## Ankrd24 Ankyrin repeat domain-containing protein 24, Mus musculus

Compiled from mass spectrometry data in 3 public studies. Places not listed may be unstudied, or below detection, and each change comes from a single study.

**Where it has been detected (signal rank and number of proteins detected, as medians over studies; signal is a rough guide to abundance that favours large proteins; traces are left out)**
- cortical GFP-negative cells	#1200 of 3900 (2 studies, 1100 to 1400)

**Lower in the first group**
- low-pain neuromas vs uninjured intact nerves — sciatic nerve tissue of adult mice — 1.6-fold (n=6)
- high-pain neuromas vs uninjured intact nerves — sciatic nerve tissue of adult mice — 1.6-fold (n=6)

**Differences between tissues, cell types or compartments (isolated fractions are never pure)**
- GFP-positive interneurons vs GFP-negative cells, both from sham mice — Mus musculus — 1.7-fold lower (n=6)